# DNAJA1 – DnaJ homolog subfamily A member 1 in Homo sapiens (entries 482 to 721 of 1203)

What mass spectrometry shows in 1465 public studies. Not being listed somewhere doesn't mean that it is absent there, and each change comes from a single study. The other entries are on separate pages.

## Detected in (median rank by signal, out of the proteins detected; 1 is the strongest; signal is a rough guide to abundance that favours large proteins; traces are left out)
- RT-112 cells: #750 of 2600 (2 studies, 680 to 810)
- thrombus: #710 of 2300 (1 study)
- urothelial cells (Homo sapiens with BK polyomavirus): #1300 of 7500 (1 study)
- retina: #940 of 4100 (2 studies, 710 to 1200)
- H460 cells: #1000 of 4800 (2 studies)
- mesenchymal stem cells: #1000 of 4800 (4 studies, 930 to 1300)
- THP-1 macrophages (Homo sapiens with Vaccinia virus): #1300 of 7200 (1 study)
- HPNE cells: #1000 of 4900 (1 study)
- EA.hy926 cells: #1300 of 7900 (2 studies, 1200 to 1400)
- mature monocyte-derived dendritic cells (Homo sapiens with human herpesvirus 2): #920 of 3800 (1 study)
- internal thoracic artery endothelial cells: #820 of 3000 (1 study)
- urothelial cells: #1300 of 7500 (1 study)
- SNU-475 cells: #480 of 1000 (1 study)
- cortical neurons: #700 of 2200 (1 study)
- H1792 cells: #810 of 2900 (1 study)
- IGROV1 cells: #1100 of 5200 (1 study)
- granulosa cells: #950 of 4000 (4 studies, 720 to 1500)
- peripheral blood leukemia cells: #1100 of 5600 (3 studies, 1100 to 1200)
- induced regulatory T cells: #890 of 3500 (1 study)
- prostate tumor xenograft: #580 of 1500 (1 study)
- AML cells: #1200 of 5800 (4 studies, 1000 to 1300)
- NUGC cells: #720 of 2200 (1 study)
- iPSC-derived midbrain progenitor cells: #1200 of 6700 (1 study)
- skin fibroblasts: #970 of 4100 (9 studies, middle half 740 to 1500)
- H441 cells: #1300 of 7600 (3 studies, 550 to 1700)
- cancer-associated fibroblasts: #1300 of 6700 (2 studies, 1200 to 1300)
- oral squamous cell carcinoma: #1000 of 4600 (1 study)
- articular chondrocytes: #1300 of 7200 (1 study)
- bone marrow: #950 of 3800 (2 studies, 820 to 1100)
- renal proximal tubular epithelial cells (Homo sapiens with BK polyomavirus): #1300 of 7500 (1 study)
- naive T cells: #1100 of 5400 (1 study)
- MCF7-TR cells: #860 of 3100 (1 study)
- synovial membrane: #1300 of 7000 (1 study)
- SNU-387 cells: #1200 of 6300 (2 studies, 990 to 1500)
- frontal cortex: #920 of 3500 (6 studies, 590 to 2000)
- MDA-MB-435 cells: #700 of 2000 (1 study)
- lung tumor: #1100 of 4700 (5 studies, 440 to 1600)
- HEK293T cells (Homo sapiens with Human immunodeficiency virus 2): #450 of 820 (1 study)
- brain endothelial cells: #1400 of 8500 (1 study)
- PANC-1 and stellate cell co-culture: #740 of 2200 (1 study)
- medulloblastoma tumor: #1400 of 8300 (1 study)
- fibroblasts: #1200 of 5700 (6 studies, 630 to 3100)
- memory T cells: #1200 of 5500 (1 study)
- peripheral blood AML blasts: #1200 of 5500 (1 study)
- hippocampus: #1000 of 4100 (4 studies, 500 to 1300)
- primary hepatocytes: #1100 of 4900 (3 studies, 1000 to 1300)
- synovial fibroblasts: #1200 of 6000 (1 study)
- MEG-01 cells: #1400 of 7300 (2 studies, 1200 to 1500)
- tear fluid: #880 of 3000 (5 studies, 790 to 2100)
- patient-derived tumoroids: #1300 of 6600 (1 study)
- NCI-H929 cells: #1500 of 8500 (1 study)
- iPSC-derived skeletal muscle cells: #550 of 1200 (1 study)
- trophoblast stem cells: #1200 of 5200 (2 studies, 1000 to 1300)
- mesangial cells: #1300 of 6800 (1 study)
- THP-1 macrophages: #1100 of 4800 (9 studies, middle half 1000 to 1200)
- CHLA-266 cells: #840 of 2700 (1 study)
- UMRC-2 cells: #790 of 2400 (1 study)
- pancreatic β-like cell spheroids: #780 of 2400 (1 study)
- HaCaT cells: #1000 of 3900 (7 studies, 570 to 1700)
- PL45 cells: #810 of 2500 (1 study)
- HaCaT cells (Homo sapiens with Human alphaherpesvirus 1): #1200 of 5800 (1 study)
- QH cells: #970 of 3500 (1 study)
- OKF6/TERT1 cells: #1100 of 4100 (1 study)
- MCF10A cells: #1100 of 4500 (10 studies, middle half 930 to 1200)
- pancreatic ductal adenocarcinoma cells: #630 of 1400 (1 study)
- coronary artery endothelial cells: #1000 of 3900 (4 studies, 600 to 1200)
- astrocytes: #1100 of 4000 (3 studies, 690 to 1600)
- adipocytes: #920 of 3000 (1 study)
- mature monocyte-derived dendritic cells: #1000 of 3800 (1 study)
- induced hepatocytes: #1300 of 5900 (1 study)
- KM12C cells: #1400 of 6800 (1 study)
- MRC-5 cells (Homo sapiens with Simian adenovirus Y25 with Severe acute respiratory syndrome coronavirus 2): #1300 of 5900 (1 study)
- temporal lobe: #1000 of 3800 (1 study)
- LGG275 astrocytoma cells: #1200 of 5300 (1 study)
- sensorimotor cortex: #950 of 3200 (1 study)
- kidney endothelial cells: #1600 of 8500 (1 study)
- iPSC-derived astrocytes: #1400 of 6800 (4 studies, 1200 to 4500)
- SW1463 cells: #1600 of 8600 (1 study)
- CD4+ T cells: #1200 of 5200 (4 studies, 720 to 1600)
- dermal fibroblasts: #1200 of 5300 (10 studies, middle half 890 to 1400)
- Huh7 cells (Homo sapiens with Dengue virus): #730 of 1800 (1 study)
- BT12 cells: #830 of 2400 (1 study)
- myoblasts (Homo sapiens with Zika virus): #980 of 3300 (1 study)
- low-grade serous ovarian cancer cells: #1000 of 3400 (1 study)
- LX-2 cells: #1500 of 7300 (2 studies, 1200 to 1700)
- MKL-1 cells (Homo sapiens with Merkel cell polyomavirus): #1100 of 3900 (1 study)
- middle temporal gyrus: #980 of 3200 (1 study)
- lung endothelial cells: #1600 of 8500 (1 study)
- neural stem cell spheroids: #880 of 2600 (1 study)
- bone marrow leukemic blasts: #800 of 2200 (1 study)
- liver: #1200 of 4700 (20 studies, middle half 1000 to 1400)
- monocyte-derived mature dendritic cells: #1100 of 3900 (1 study)
- triple-negative breast cancer cells: #820 of 2300 (1 study)
- hepatocyte spheroids: #980 of 3200 (3 studies, 870 to 1000)
- CA1 region of hippocampus: #1300 of 5300 (1 study)
- MFM223 and MDA-MB-231 cells: #1400 of 6900 (1 study)
- cerebellum: #1100 of 3700 (5 studies, 880 to 1900)
- air-liquid interface bronchial epithelial cultures (Homo sapiens with Rhinovirus C): #760 of 1900 (1 study)
- NCI-H2030 cells: #1300 of 5600 (2 studies, 790 to 1800)
- organotypic epidermis: #1400 of 6700 (1 study)
- foreskin fibroblasts: #960 of 3000 (3 studies, 880 to 1000)
- HPAF-II cells: #1100 of 3800 (2 studies, 620 to 1600)
- glioblastoma tumor: #980 of 3100 (1 study)
- placental villi (Homo sapiens with Zika virus): #1000 of 3200 (1 study)
- patient-derived glioblastoma cells: #1100 of 4100 (1 study)
- monocytes (Homo sapiens with Zika virus): #960 of 2800 (1 study)
- HFFF-TERT fibroblasts (Homo sapiens with Vaccinia virus): #1500 of 6900 (2 studies, 1400 to 1600)
- stratum corneum: #1100 of 3500 (1 study)
- intestinal organoid monolayers (Homo sapiens with microbial community): #1400 of 6300 (1 study)
- gingival fibroblasts (Homo sapiens with Human alphaherpesvirus 1): #1300 of 5200 (1 study)
- renal proximal tubular epithelial cells: #1600 of 7500 (1 study)
- tonsil: #1300 of 5000 (1 study)
- brain: #1200 of 4700 (5 studies, 1200 to 2200)
- monocytes: #980 of 2900 (4 studies, 840 to 1200)
- coronary artery smooth muscle cells: #1100 of 3600 (2 studies, 1000 to 1100)
- ascending colon: #870 of 2300 (1 study)
- H292 cells: #750 of 1700 (1 study)
- olfactory bulb: #1000 of 3000 (2 studies, 890 to 1100)
- aortic endothelial cells: #1400 of 6100 (2 studies, 1300 to 1600)
- CD8+ T cells: #840 of 2100 (3 studies, 690 to 890)
- SiHa cells: #690 of 1400 (1 study)
- HFFF-TERT fibroblasts: #1500 of 6900 (2 studies, 1400 to 1700)
- N/TERT-1 keratinocytes: #1500 of 6900 (1 study)
- circulating osteoprogenitor cells: #980 of 2900 (1 study)
- endothelial cells: #1200 of 4300 (1 study)
- thoracic aorta: #1500 of 6800 (1 study)
- olfactory neuroepithelial cells: #1000 of 2900 (1 study)
- tumor-associated macrophages: #1300 of 4700 (2 studies, 1100 to 1400)
- Burkitt lymphoma tumor: #1300 of 4900 (1 study)
- liver endothelial cells: #1700 of 8400 (1 study)
- teratoma: #1100 of 3400 (1 study)
- bone marrow reticulocytes: #790 of 1700 (1 study)
- white matter: #960 of 2600 (5 studies, 780 to 1100)
- osteoblasts: #1600 of 7100 (1 study)
- bronchoalveolar lavage fluid: #1100 of 3200 (2 studies, 1000 to 1100)
- enteroids: #1500 of 6300 (1 study)
- blood outgrowth endothelial cells: #1700 of 8300 (1 study)
- OCI-AML2 cells: #1400 of 5200 (2 studies, 370 to 2400)
- monocyte-derived macrophages: #1300 of 4300 (9 studies, middle half 1100 to 1400)
- hepatocytes: #1200 of 3500 (7 studies, 920 to 1500)
- valve interstitial cells: #1700 of 7600 (1 study)
- choroid plexus organoids: #1500 of 6300 (1 study)
- monocyte-derived mature dendritic cells (Homo sapiens with Human alphaherpesvirus 1): #1200 of 3900 (1 study)
- breast tumor: #1300 of 4100 (7 studies, 1000 to 1900)
- CuFi-5 cells: #1200 of 3700 (1 study)
- pancreatic cancer cell lines: #1200 of 3500 (1 study)
- differentiated SH-SY5Y cells: #720 of 1300 (1 study)
- CD4+ CAR-T cells: #1400 of 5100 (1 study)
- upper respiratory tract swabs (Homo sapiens with Severe acute respiratory syndrome coronavirus 2): #690 of 1200 (1 study)
- HPAC cells: #970 of 2400 (3 studies, 640 to 1200)
- cardiac endothelial cells: #1800 of 8400 (1 study)
- HSMM-C3 cells: #1300 of 4100 (1 study)
- hepatic stellate cells: #1600 of 6400 (1 study)
- kidney organoids: #1200 of 3800 (2 studies, 1200 to 1300)
- UPMM3 cells: #1100 of 3200 (1 study)
- pheochromocytoma cells: #1200 of 3600 (1 study)
- AMO-1 cells: #1300 of 3900 (2 studies, 1000 to 1500)
- small airway: #1000 of 2600 (1 study)
- VM-Cub-1 cells: #980 of 2400 (1 study)
- dental pulp stem cells: #1300 of 4400 (1 study)
- adrenal gland: #1600 of 6300 (3 studies, 1500 to 2900)
- intermediate monocytes: #1300 of 4100 (1 study)
- breast: #1500 of 5900 (3 studies, 1300 to 3400)
- amygdala: #840 of 1700 (1 study)
- tumor: #1600 of 6200 (1 study)
- SGBS preadipocytes: #1000 of 2600 (1 study)
- Purkinje cells: #1200 of 3400 (1 study)
- KM12SM cells: #1700 of 6700 (1 study)
- lung: #1200 of 3400 (9 studies, middle half 980 to 1700)
- RH36 cells: #1300 of 4300 (1 study)
- Capan-2 cells: #1000 of 2400 (3 studies, 800 to 1400)
- imBMEP-A cells: #1200 of 3500 (1 study)
- pancreatic tumor: #1500 of 5100 (4 studies, 840 to 1700)
- pancreatic tumor epithelium: #1200 of 3200 (1 study)
- mature monocyte-derived dendritic cells (Homo sapiens with human herpesvirus 1): #1300 of 3800 (1 study)
- T47D cells: #1400 of 4300 (8 studies, middle half 1100 to 1500)
- heart left ventricle: #1700 of 6800 (2 studies, 1600 to 1900)
- bone marrow mesenchymal stromal cells: #1500 of 4800 (2 studies, 1400 to 1600)
- dorsolateral prefrontal cortex: #1100 of 2800 (1 study)
- RCC4 cells: #1700 of 6300 (1 study)
- pancreatic neuroendocrine neoplasm: #1800 of 7000 (1 study)
- brown adipocytes: #1200 of 3100 (1 study)
- MAST109 cells: #2000 of 8700 (1 study)
- embryo: #740 of 1200 (1 study)
- HFE cells: #870 of 1700 (1 study)
- kidney: #1300 of 3600 (6 studies, 760 to 2800)
- differentiated neural progenitor cells: #1600 of 5900 (1 study)
- podocytes: #1100 of 2700 (2 studies, 1000 to 1200)
- low-density neutrophils: #1200 of 3200 (1 study)
- ovarian carcinoma: #1400 of 4400 (1 study)
- amniotic fluid cells: #1100 of 2700 (1 study)
- OE19 cells: #1200 of 3200 (1 study)
- occipital cortex: #1300 of 3800 (1 study)
- SK-HEP-1 cells: #1300 of 3600 (1 study)
- myospheres: #1100 of 2500 (1 study)
- paraganglioma: #1300 of 3500 (1 study)
- intestinal epithelial cell monolayers: #1600 of 5500 (1 study)
- HD-MB03 cells: #1400 of 4300 (2 studies, 1100 to 1700)
- CFPAC-1 cells: #1000 of 2200 (2 studies, 970 to 1100)
- HepaRG cells: #1000 of 2200 (3 studies, 740 to 1500)
- liver metastasis: #1800 of 7000 (1 study)
- CaOV3 cells: #1600 of 5000 (1 study)
- epidermis of skin equivalent: #1300 of 3700 (1 study)
- Mast97 cells: #2100 of 8700 (1 study)
- intracellular in epithelial cells (Pseudomonas aeruginosa with Homo sapiens): #1400 of 4200 (1 study)
- Hs 578T cells: #1700 of 5600 (2 studies, 1100 to 2300)
- honeycomb cyst airway: #1300 of 3500 (1 study)
- brainstem: #1400 of 4000 (1 study)
- proximal tubular epithelial cells: #1800 of 6400 (1 study)
- cortical plate: #1200 of 2600 (1 study)
- distal colon: #900 of 1600 (1 study)
- monocyte-derived dendritic cells: #1100 of 2100 (1 study)
- brain microvascular endothelial cells: #1600 of 4900 (5 studies, 680 to 2400)
- LPS141 cells: #1900 of 6600 (1 study)
- high-grade glioma: #1400 of 3500 (2 studies, 1200 to 1500)
- proximal colon: #910 of 1600 (1 study)
- kidney cortex: #1600 of 4600 (2 studies, 1500 to 1700)
- CD4+CCR6+ T cells: #1600 of 5000 (1 study)
- iPSC-derived microglia: #1600 of 4800 (4 studies, 1200 to 2300)
- mammary xenograft tumor (Homo sapiens with Mus musculus): #2100 of 8100 (1 study)
- cardiac fibroblasts: #1300 of 3200 (2 studies, 1200 to 1400)
- colon organoids: #1400 of 3300 (3 studies)
- maternal-fetal contact region: #820 of 1200 (1 study)
- colorectal tumor: #1500 of 4000 (5 studies, 1200 to 2400)
- iPSC-derived retinal pigment epithelium: #2100 of 7600 (1 study)
- Tig120 fibroblasts: #1400 of 3500 (1 study)
- IMR-90 cells: #2100 of 7500 (1 study)
- adipose tissue mast cells: #1300 of 3000 (1 study)
- NCI-H292 cells: #1100 of 2000 (1 study)
- jejunal enterocytes: #1900 of 6200 (1 study)
- kidney tubulointerstitium: #2000 of 6800 (1 study)
- HSC-6 cells: #1400 of 3200 (1 study)
- glomerulus: #1300 of 2900 (2 studies, 1200 to 1500)
- KURAMOCHI cells: #1700 of 5100 (1 study)
- subcutaneous adipose tissue: #1500 of 3900 (2 studies, 1200 to 1900)
- lung airway cells: #950 of 1500 (1 study)
- endometrium: #1600 of 4000 (1 study)
- menstrual blood-derived mesenchymal stem cells: #880 of 1300 (1 study)
- cerebellar cortex: #960 of 1500 (1 study)
- mitral valve: #1400 of 3000 (1 study)